== PPIH (Peptidyl-prolyl cis-trans isomerase H) in Bos taurus ==

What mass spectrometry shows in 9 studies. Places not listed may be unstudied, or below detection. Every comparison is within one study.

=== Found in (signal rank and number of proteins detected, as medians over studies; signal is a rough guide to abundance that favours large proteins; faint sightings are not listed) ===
oocytes	no. 390 of 840 (1 study)
myoblasts	no. 1400 of 4800 (1 study)
rumen epithelium	no. 1500 of 3000 (1 study)
submandibular gland	no. 1600 of 3100 (1 study)
granulosa cells	no. 2000 of 4100 (1 study)
anterior pituitary	no. 1900 of 3800 (1 study)
kidney	no. 2500 of 5200 (1 study)
testis	no. 2800 of 4400 (1 study)

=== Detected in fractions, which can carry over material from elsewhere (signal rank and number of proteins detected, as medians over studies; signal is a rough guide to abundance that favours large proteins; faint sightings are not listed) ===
endometrium, decellularized extracellular matrix	no. 140 of 1900 (1 study)
oviduct, decellularized extracellular matrix	no. 330 of 2500 (1 study)
ovarian medulla, decellularized extracellular matrix	no. 340 of 2200 (1 study)
ovarian cortex, decellularized extracellular matrix	no. 340 of 1900 (1 study)

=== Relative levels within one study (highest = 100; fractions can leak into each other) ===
endometrium decellularized extracellular matrix 100, ovarian cortex decellularized extracellular matrix 39, ovarian medulla decellularized extracellular matrix 39, oviduct decellularized extracellular matrix 34

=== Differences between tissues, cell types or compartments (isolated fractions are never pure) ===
endometrium vs oviduct — Bos taurus decellularized extracellular matrix — 2.9x higher (n=10)